## MRP Multidrug-Resistance like protein 1, isoform I, Drosophila melanogaster

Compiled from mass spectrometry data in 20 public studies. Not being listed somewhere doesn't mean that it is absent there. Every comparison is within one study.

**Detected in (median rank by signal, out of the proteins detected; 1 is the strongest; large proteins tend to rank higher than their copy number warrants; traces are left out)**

S2R+ cells — no. 140 of 4200 (1 study)
midgut — no. 460 of 1900 (2 studies, 330 to 580)
flight muscle — no. 600 of 2200 (1 study)
trachea — no. 390 of 700 (1 study)
larva — no. 1100 of 5100 (2 studies, 1000 to 1100)
prepupa — no. 1300 of 6900 (1 study)
head — no. 1300 of 5300 (3 studies, 1300 to 1400)
testis — no. 1400 of 5700 (1 study)
female reproductive tract — no. 800 of 1700 (1 study)
whole body — no. 1200 of 3100 (3 studies, 860 to 1300)

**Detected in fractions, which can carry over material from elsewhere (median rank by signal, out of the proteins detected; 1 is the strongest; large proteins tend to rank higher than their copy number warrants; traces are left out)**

Kc167 cells, nucleus — no. 310 of 3600 (1 study)
S2 cells, lipid droplets — no. 400 of 4100 (1 study)
L2-4 cells, final pellet — no. 620 of 3300 (1 study)
L2-4 cells, membranes — no. 770 of 3900 (1 study)

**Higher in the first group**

wing imaginal discs of third-instar larvae of Drosophila melanogaster; RpS3 heterozygous mutant vs wild type: 3.7-fold (n=3)

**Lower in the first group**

indirect flight muscles of adult Drosophila melanogaster; salm knockdown vs wild type: 2.9-fold (n=2)
wing imaginal discs of third-instar larvae of Drosophila melanogaster; additional heterozygous Xrp1 M2-73 mutation vs RpS3 heterozygous mutant alone: 5.2-fold (n=3)

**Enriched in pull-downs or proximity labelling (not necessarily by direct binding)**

NeutrAvidin pull-downs of biotinylated proteins from fat body of Drosophila melanogaster larvae 0 h after wing imaginal disc ablation; cytosolic V5-TurboID vs lacZ without TurboID: 3.8-fold (n=3)

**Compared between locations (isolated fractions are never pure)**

Drosophila melanogaster; jump muscle vs flight muscle: 3.1-fold lower (n=2)